## PI 18:1_16:1

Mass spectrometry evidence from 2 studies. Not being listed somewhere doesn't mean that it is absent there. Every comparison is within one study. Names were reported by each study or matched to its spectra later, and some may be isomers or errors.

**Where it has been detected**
* U2OS cells (Homo sapiens)  1 study
* liver (Mus musculus)  1 study

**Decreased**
* dimerizer (24 h) vs untreated, in human U2OS osteosarcoma cells expressing Dmr-PERK: 1.9x (n=3)